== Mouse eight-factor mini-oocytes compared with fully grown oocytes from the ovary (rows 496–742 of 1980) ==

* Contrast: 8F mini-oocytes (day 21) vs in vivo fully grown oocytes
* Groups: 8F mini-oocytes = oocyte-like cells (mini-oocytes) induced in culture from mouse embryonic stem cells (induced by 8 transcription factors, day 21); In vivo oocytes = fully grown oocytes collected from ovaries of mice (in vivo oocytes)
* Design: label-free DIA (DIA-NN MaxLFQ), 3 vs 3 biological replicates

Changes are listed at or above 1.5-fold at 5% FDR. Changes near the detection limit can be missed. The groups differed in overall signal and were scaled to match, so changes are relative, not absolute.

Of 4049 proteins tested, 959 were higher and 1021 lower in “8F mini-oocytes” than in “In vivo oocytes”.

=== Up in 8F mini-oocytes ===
General transcription factor IIF subunit 2 (Gtf2f2): 3.9×, 3/3 agree; Transducin beta-like protein 2 (Tbl2): 3.9×, 3/3 agree; Ribosomal RNA small subunit methyltransferase NEP1 (Emg1): 3.9×, 3/3 agree; Amine oxidase [flavin-containing] A (Maoa): 3.8×, 3/3 agree; Four and a half LIM domains protein 1 (Fhl1): 3.8×, 3/3 agree; Host cell factor 1 (Hcfc1): 3.8×, 3/3 agree; Poly(A) polymerase alpha (Papola): 3.8×, 3/3 agree; Huntingtin-interacting protein 1 (Hip1): 3.8×, 3/3 agree; tRNA (cytosine(72)-C(5))-methyltransferase NSUN6 (Nsun6): 3.8×, 3/3 agree; Splicing regulatory glutamine/lysine-rich protein 1 (Srek1): 3.8×, 3/3 agree; Mitochondrial chaperone BCS1 (Bcs1l): 3.8×, 3/3 agree; Large ribosomal subunit protein uL3 (Rpl3): 3.7×, 3/3 agree; Macrophage-capping protein (Capg): 3.7×, 3/3 agree; Protein dpy-30 homolog (Dpy30): 3.7×, 3/3 agree; Triacylglycerol hydrolase DDHD2 (Ddhd2): 3.7×, 3/3 agree; Small ribosomal subunit protein mS35 (Mrps35): 3.7×, 3/3 agree; Pyridine nucleotide-disulfide oxidoreductase domain-containing protein 1 (Pyroxd1): 3.7×, 3/3 agree; Chaperone Ric-8A (Ric8a): 3.7×, 3/3 agree.
Probable ATP-dependent RNA helicase DDX20 (Ddx20): 3.7×, 3/3 agree; Methylosome protein WDR77 (Wdr77): 3.7×, 3/3 agree; Arf-GAP with SH3 domain, ANK repeat and PH domain-containing protein 2 (Asap2): 3.7×, 3/3 agree; Ras GTPase-activating-like protein IQGAP2 (Iqgap2): 3.7×, 3/3 agree; Ceramide synthase 2 (Cers2): 3.7×, 3/3 agree; Midasin (Mdn1): 3.7×, 3/3 agree; Serine/threonine-protein kinase Nek1 (Nek1): 3.7×, 3/3 agree; Son DNA binding protein (Son): 3.7×, 3/3 agree; Cytochrome P450 20A1 (Cyp20a1): 3.6×, 3/3 agree; WW domain-binding protein 11 (Wbp11): 3.6×, 3/3 agree; Zinc finger and BTB domain containing 10 (Zbtb10): 3.6×, 3/3 agree; ATP-dependent RNA helicase DDX39A (Ddx39a): 3.6×, 3/3 agree; Bcl-2-like protein 2 (Gm20521): 3.6×, 3/3 agree; Probable ATP-dependent RNA helicase DDX17 (Ddx17): 3.6×, 3/3 agree; U4/U6 small nuclear ribonucleoprotein Prp4 (Prpf4): 3.6×, 3/3 agree; Mediator of DNA damage checkpoint protein 1 (Mdc1): 3.6×, 3/3 agree; Pyruvate dehydrogenase E1 component subunit alpha, testis-specific form, mitochondrial (Pdha2): 3.6×, 3/3 agree; Heterogeneous nuclear ribonucleoprotein D0 (Hnrnpd): 3.6×, 3/3 agree.
Serine/threonine-protein kinase Nek7 (Nek7): 3.6×, 3/3 agree; Small ribosomal subunit protein mS29 (Dap3): 3.6×, 3/3 agree; Ataxin-2 (Atxn2): 3.6×, 3/3 agree; Fructose-bisphosphate aldolase C (Aldoc): 3.6×, 3/3 agree; Hepatocyte growth factor-regulated tyrosine kinase substrate (Hgs): 3.6×, 3/3 agree; High mobility group box 1 (Hmgb1): 3.6×, 3/3 agree; SPRY domain-containing protein 4 (Spryd4): 3.5×, 3/3 agree; Regulation of nuclear pre-mRNA domain-containing protein 1A (Rprd1a): 3.5×, 3/3 agree; NPC intracellular cholesterol transporter 2 (Npc2): 3.5×, 3/3 agree; Catechol O-methyltransferase domain-containing protein 1 (Comtd1): 3.5×, 3/3 agree; Cadherin-3 (Cdh3): 3.5×, 3/3 agree; Small ribosomal subunit protein mS39 (Ptcd3): 3.5×, 3/3 agree; Coiled-coil domain-containing protein 126 (Ccdc126): 3.5×, 3/3 agree; Small ribosomal subunit protein eS1 (Rps3a): 3.5×, 3/3 agree; Nuclear pore membrane glycoprotein 210 (Nup210): 3.5×, 3/3 agree; Lysosomal acid glucosylceramidase (Gba1): 3.5×, 3/3 agree; Protein phosphatase 1G (Ppm1g): 3.5×, 3/3 agree; Mitogen-activated protein kinase kinase kinase 4 (Map3k4): 3.5×, 3/3 agree.
Lamin-B1 (Lmnb1): 3.5×, 3/3 agree; Fascin (Fscn1): 3.5×, 3/3 agree; Regulation of nuclear pre-mRNA domain-containing protein 1B (Rprd1b): 3.5×, 3/3 agree; Nuclear cap-binding protein subunit 1 (Ncbp1): 3.4×, 3/3 agree; Ubiquitin carboxyl-terminal hydrolase 39 (Usp39): 3.4×, 3/3 agree; Glutamine amidotransferase-like class 1 domain-containing protein 1 (Gatd1): 3.4×, 2/2 agree; Apoptotic chromatin condensation inducer in the nucleus (Acin1): 3.4×, 3/3 agree; Protein KTI12 homolog (Kti12): 3.4×, 3/3 agree; Phosphatidylcholine transfer protein (Pctp): 3.4×, 3/3 agree; Phosphoacetylglucosamine mutase (Pgm3): 3.4×, 3/3 agree; Serine/threonine-protein kinase PRP4 homolog (Prp4k): 3.4×, 3/3 agree; ELAV-like protein 1 (Elavl1): 3.4×, 3/3 agree; Ubiquitin-conjugating enzyme E2 variant 3 (Uevld): 3.4×, 3/3 agree; Telomerase protein component 1 (Tep1): 3.4×, 3/3 agree; EGF domain-specific O-linked N-acetylglucosamine transferase (Eogt): 3.4×, 3/3 agree; Glutathione S-transferase Mu 2 (Gstm2): 3.4×, 3/3 agree; Protein RCC2 (Rcc2): 3.4×, 3/3 agree; Transcription elongation factor A protein 1 (Tcea1): 3.4×, 3/3 agree.
Protein enabled homolog (Enah): 3.4×, 3/3 agree; Pre-mRNA-processing factor 6 (Prpf6): 3.3×, 3/3 agree; Serine/threonine-protein phosphatase 4 regulatory subunit 3A (Ppp4r3a): 3.3×, 3/3 agree; Protein transport protein Sec61 subunit alpha isoform 1 (Sec61a1): 3.3×, 3/3 agree; Protein Dr1 (Dr1): 3.3×, 3/3 agree; RalA-binding protein 1 (Ralbp1): 3.3×, 3/3 agree; Lanosterol synthase (Lss): 3.3×, 3/3 agree; Unconventional myosin-IXa (Myo9a): 3.3×, 3/3 agree; Integrator complex subunit 2 (Ints2): 3.3×, 3/3 agree; N-terminal kinase-like protein (Scyl1): 3.3×, 3/3 agree; CLIP-associating protein 2 (Clasp2): 3.3×, 3/3 agree; Serine hydroxymethyltransferase, mitochondrial (Shmt2): 3.3×, 3/3 agree; Phospholipid-transporting ATPase IH (Atp11a): 3.3×, 3/3 agree; Palmitoyl-protein thioesterase 1 (Ppt1): 3.3×, 3/3 agree; DNA-directed RNA polymerases I, II, and III subunit RPABC3 (Polr2h): 3.2×, 3/3 agree; Regulator of chromosome condensation (Rcc1): 3.2×, 3/3 agree; Ferrochelatase, mitochondrial (Fech): 3.2×, 3/3 agree; Electron transfer flavoprotein-ubiquinone oxidoreductase, mitochondrial (Etfdh): 3.2×, 3/3 agree.
Synapse-associated protein 1 (Syap1): 3.2×, 3/3 agree; Lamina-associated polypeptide 2, isoforms beta/delta/epsilon/gamma (Tmpo): 3.2×, 3/3 agree; RNA-binding protein FUS (Fus): 3.2×, 3/3 agree; Transaldolase (Taldo1): 3.2×, 3/3 agree; Rab GTPase-activating protein 1 (Rabgap1): 3.2×, 3/3 agree; ADP-ribosylation factor 4 (Arf4): 3.2×, 3/3 agree; Set1/Ash2 histone methyltransferase complex subunit ASH2 (Ash2l): 3.2×, 3/3 agree; N-acetylglucosamine-6-sulfatase (Gns): 3.2×, 3/3 agree; Ubiquitin-protein ligase E3C (Ube3c): 3.2×, 3/3 agree; HCLS1-binding protein 3 (Hs1bp3): 3.2×, 3/3 agree; Bridge-like lipid transfer protein family member 1 (Bltp1): 3.2×, 3/3 agree; Tudor domain-containing protein 5 (Tdrd5): 3.2×, 3/3 agree; AP-2 complex subunit alpha-2 (Ap2a2): 3.1×, 3/3 agree; Microsomal triglyceride transfer protein large subunit (Mttp): 3.1×, 3/3 agree; Deoxyribose-phosphate aldolase (Dera): 3.1×, 3/3 agree; Proton-coupled zinc antiporter SLC30A1 (Slc30a1): 3.1×, 3/3 agree; Ankyrin 3, epithelial (Ank3): 3.1×, 3/3 agree; Glycerol-3-phosphate acyltransferase 3 (Gpat3): 3.1×, 3/3 agree.
NACHT, LRR and PYD domains-containing protein 4C (Nlrp4c): 3.1×, 3/3 agree; Alpha-1,6-mannosylglycoprotein 6-beta-N-acetylglucosaminyltransferase A (Mgat5): 3.1×, 3/3 agree; U4/U6 small nuclear ribonucleoprotein Prp3 (Prpf3): 3.1×, 3/3 agree; Large ribosomal subunit protein uL3m (Mrpl3): 3.1×, 3/3 agree; Vacuolar protein sorting-associated protein 18 homolog (Vps18): 3.1×, 3/3 agree; Low-density lipoprotein receptor (Ldlr): 3.1×, 3/3 agree; RNA cytosine C(5)-methyltransferase NSUN2 (Nsun2): 3.1×, 3/3 agree; Protein diaphanous homolog 3 (Diaph3): 3.1×, 3/3 agree; Large ribosomal subunit protein mL39 (Mrpl39): 3.1×, 3/3 agree; Aspartyl aminopeptidase (Dnpep): 3.1×, 3/3 agree; Heterogeneous nuclear ribonucleoprotein F (Hnrnpf): 3×, 3/3 agree; Coiled-coil domain-containing protein 127 (Ccdc127): 3×, 3/3 agree; Malate dehydrogenase, mitochondrial (Mdh2): 3×, 3/3 agree; Sterol-4-alpha-carboxylate 3-dehydrogenase, decarboxylating (Nsdhl): 3×, 3/3 agree; ATP-dependent RNA helicase DDX42 (Ddx42): 3×, 3/3 agree; Exosome complex exonuclease RRP42 (Exosc7): 3×, 3/3 agree.

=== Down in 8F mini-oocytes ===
Eukaryotic elongation factor 2 kinase (Eef2k): 4.1×, 3/3 agree; Phostensin (Ppp1r18): 4.1×, 2/2 agree; Zinc finger transcription factor Trps1 (Trps1): 4.1×, 2/2 agree; GDP-mannose 4,6 dehydratase (Gmds): 4.1×, 3/3 agree; U7 snRNA-associated Sm-like protein LSm10 (Lsm10): 4.1×, 3/3 agree; Myosin-11 (Myh11): 4.1×, 3/3 agree; Leucine-rich repeat-containing protein 59 (Lrrc59): 4.1×, 3/3 agree; DNA repair protein SWI5 homolog (Swi5): 4.1×, 2/2 agree; Rapamycin-insensitive companion of mTOR (Rictor): 4.1×, 3/3 agree; Target of rapamycin complex 2 subunit MAPKAP1 (Mapkap1): 4.1×, 3/3 agree; Pyrroline-5-carboxylate reductase 3 (Pycr3): 4.1×, 3/3 agree; Heterogeneous nuclear ribonucleoprotein H3 (Hnrnph3): 4×, 3/3 agree; Protein ZAR1-like (Zar1l): 4×, 2/2 agree; Terf1 (TRF1)-interacting nuclear factor 2 (Tinf2): 4×, 3/3 agree.
Transducin-like enhancer protein 6 (Tle6): 4×, 3/3 agree; Bisphosphoglycerate mutase (Bpgm): 4×, 3/3 agree; Protein disulfide isomerase Creld2 (Creld2): 4×, 3/3 agree; Transcription initiation factor IIB (Gtf2b): 4×, 3/3 agree; Ubiquitin carboxyl-terminal hydrolase 46 (Usp46): 4×, 3/3 agree; Non-SMC condensin I complex, subunit G (Ncapg): 4×, 3/3 agree; 26S proteasome non-ATPase regulatory subunit 9 (Psmd9): 3.9×, 3/3 agree; Kelch-like protein 12 (Klhl12): 3.9×, 3/3 agree; Proliferating cell nuclear antigen (Pcna): 3.9×, 3/3 agree; ADP/ATP translocase 2 (Slc25a5): 3.9×, 3/3 agree; SHC SH2 domain-binding protein 1 (Shcbp1): 3.9×, 3/3 agree; Kelch-like protein 8 (Klhl8): 3.9×, 3/3 agree; Choline transporter-like protein 2 (Slc44a2): 3.9×, 3/3 agree; Dual specificity mitogen-activated protein kinase kinase 4 (Map2k4): 3.8×, 3/3 agree.
Importin-9 (Ipo9): 3.8×, 3/3 agree; Glutathione S-transferase A3 (Gsta3): 3.8×, 2/2 agree; MAP kinase-activating death domain protein (Madd): 3.8×, 3/3 agree; ADP-ribose glycohydrolase OARD1 (Oard1): 3.8×, 3/3 agree; High affinity cAMP-specific and IBMX-insensitive 3',5'-cyclic phosphodiesterase 8A (Pde8a): 3.8×, 2/2 agree; Protein WWC2 (Wwc2): 3.8×, 3/3 agree; Dynein, axonemal, heavy chain 10 (Dnah10): 3.8×, 3/3 agree; Ras-related protein Rab-35 (Rab35): 3.7×, 3/3 agree; ATP-dependent RNA helicase DDX19A (Ddx19a): 3.7×, 3/3 agree; Intraflagellar transport protein 22 homolog (Ift22): 3.7×, 3/3 agree; Coronin-1B (Coro1b): 3.7×, 3/3 agree; MICOS complex subunit MIC13 (Micos13): 3.7×, 3/3 agree; Ras-related protein Rab-4A (Rab4a): 3.7×, 3/3 agree; Calmodulin-regulated spectrin-associated protein 1 (Camsap1): 3.7×, 3/3 agree.
Ret finger protein-like 4A (Rfpl4a): 3.7×, 3/3 agree; Ketimine reductase mu-crystallin (Crym): 3.7×, 3/3 agree; Protein TANC2 (Tanc2): 3.7×, 2/2 agree; DnaJ homolog subfamily A member 4 (Dnaja4): 3.7×, 3/3 agree; DNA damage-binding protein 1 (Ddb1): 3.6×, 3/3 agree; CDP-diacylglycerol--glycerol-3-phosphate 3-phosphatidyltransferase, mitochondrial (Pgs1): 3.6×, 3/3 agree; Unc-13 homolog B (Unc13b): 3.6×, 2/2 agree; Furin (Furin): 3.6×, 3/3 agree; Erythroid differentiation-related factor 1 (Edrf1): 3.6×, 3/3 agree; Sterol carrier protein 2 (Scp2): 3.6×, 3/3 agree; E3 ubiquitin-protein ligase MARCHF5 (Marchf5): 3.6×, 3/3 agree; ER degradation-enhancing alpha-mannosidase-like protein 2 (Edem2): 3.5×, 3/3 agree; UBX domain-containing protein 2B (Ubxn2b): 3.5×, 3/3 agree; Phenylalanine--tRNA ligase, mitochondrial (Fars2): 3.5×, 3/3 agree.
Alpha-aminoadipic semialdehyde synthase, mitochondrial (Aass): 3.5×, 3/3 agree; non-specific serine/threonine protein kinase (Eif2ak4): 3.5×, 3/3 agree; Interferon induced protein with tetratricopeptide repeats 1B like 2 (Ifit1bl2): 3.5×, 3/3 agree; Aftiphilin (Aftph): 3.5×, 3/3 agree; Methionine adenosyltransferase 2 subunit beta (Mat2b): 3.5×, 3/3 agree; Calcium-binding protein 39-like (Cab39l): 3.4×, 3/3 agree; ADP/ATP translocase 4 (Slc25a31): 3.4×, 3/3 agree; Pleckstrin homology domain containing, family G (with RhoGef domain) member 1 (Plekhg1): 3.4×, 3/3 agree; Tetraspanin-14 (Tspan14): 3.4×, 3/3 agree; Thiopurine S-methyltransferase (Tpmt): 3.4×, 3/3 agree; Glycerophosphocholine phosphodiesterase GPCPD1 (Gpcpd1): 3.4×, 3/3 agree; Glutamate-rich protein 5 (Erich5): 3.4×, 3/3 agree; ALMS1, centrosome and basal body associated (Alms1): 3.4×, 3/3 agree; EF-hand calcium binding domain 14 (Efcab14): 3.3×, 3/3 agree.
Ubiquitin-conjugating enzyme E2 R1 (Cdc34): 3.3×, 2/2 agree; Prefoldin subunit 1 (Pfdn1): 3.3×, 3/3 agree; Glycerol kinase (Gk): 3.3×, 3/3 agree; Gap junction alpha-4 protein (Gja4): 3.3×, 2/2 agree; Fatty acyl-CoA reductase 1 (Far1): 3.3×, 3/3 agree; Aldehyde dehydrogenase, mitochondrial (Aldh2): 3.3×, 3/3 agree; Malectin (Mlec): 3.3×, 3/3 agree; Solute carrier family 15 member 4 (Slc15a4): 3.3×, 3/3 agree; Serine/threonine-protein kinase Chk1 (Chek1): 3.3×, 3/3 agree; Sorting nexin-11 (Snx11): 3.3×, 3/3 agree; Mitochondrial fission factor (Mff): 3.2×, 3/3 agree; Ubiquitin thioesterase otulin (Otulin): 3.2×, 3/3 agree; Protein SGT1 homolog (Sugt1): 3.2×, 3/3 agree; Solute carrier family 12 member 9 (Slc12a9): 3.2×, 3/3 agree.
B box and SPRY domain-containing protein (Bspry): 3.2×, 3/3 agree; Cytosolic acyl coenzyme A thioester hydrolase (Acot7): 3.2×, 3/3 agree; Dihydrofolate reductase (Dhfr): 3.2×, 2/2 agree; Protein ILRUN (Ilrun): 3.2×, 3/3 agree; Ras-related protein Rab-3D (Rab3d): 3.2×, 3/3 agree; Trafficking protein particle complex subunit 3 (Trappc3): 3.2×, 3/3 agree; Enoyl-CoA hydratase domain-containing protein 3, mitochondrial (Echdc3): 3.2×, 3/3 agree; Endoplasmic reticulum resident protein 29 (Erp29): 3.2×, 3/3 agree; Proteasome subunit alpha type-7 (Psma7): 3.2×, 3/3 agree; OCIA domain-containing protein 1 (Ociad1): 3.2×, 3/3 agree; Kinesin-like protein KIF2C (Kif2c): 3.1×, 3/3 agree; 14-3-3 protein gamma (Ywhag): 3.1×, 3/3 agree; Breast cancer anti-estrogen resistance protein 3 homolog (Bcar3): 3.1×, 3/3 agree; Protein FAM234A (Fam234a): 3.1×, 3/3 agree.
Phenazine biosynthesis-like domain-containing protein 2 (Pbld2): 3.1×, 3/3 agree; Taperin (Tprn): 3.1×, 2/2 agree; COP9 signalosome complex subunit 3 (Cops3): 3.1×, 3/3 agree; TBC1 domain family member 10B (Tbc1d10b): 3.1×, 3/3 agree; DNA replication complex GINS protein SLD5 (Gins4): 3.1×, 3/3 agree; Glucose-6-phosphate 1-dehydrogenase X (G6pdx): 3.1×, 3/3 agree; NACHT, LRR and PYD domains-containing protein 14 (Nlrp14): 3.1×, 3/3 agree; Protein timeless homolog (Timeless): 3.1×, 3/3 agree; Vacuolar ATPase assembly protein VMA12 (Vma12): 3.1×, 3/3 agree; Proteasome subunit alpha type-4 (Psma4): 3.1×, 3/3 agree; Large neutral amino acids transporter small subunit 1 (Slc7a5): 3.1×, 3/3 agree; Mitochondrial Rho GTPase 1 (Rhot1): 3.1×, 3/3 agree; WD repeat-containing protein 20 (Wdr20): 3.1×, 3/3 agree; Thimet oligopeptidase (Thop1): 3.1×, 3/3 agree.
Peroxiredoxin-2 (Prdx2): 3×, 3/3 agree; Peroxisomal N(1)-acetyl-spermine/spermidine oxidase (Paox): 3×, 3/3 agree; Thioredoxin-like protein 1 (Txnl1): 3×, 3/3 agree; Lysophospholipid acyltransferase LPCAT4 (Lpcat4): 3×, 3/3 agree; Protein disulfide-isomerase A3 (Pdia3): 3×, 3/3 agree; Ubiquitin-associated and SH3 domain-containing protein B (Ubash3b): 3×, 3/3 agree; Kelch domain-containing protein 2 (Klhdc2): 3×, 3/3 agree; L-lactate dehydrogenase B chain (Ldhb): 3×, 3/3 agree; Cryptochrome-1 (Cry1): 3×, 3/3 agree; Destrin (Dstn): 3×, 3/3 agree; Insulin-like growth factor 1 receptor (Igf1r): 3×, 3/3 agree.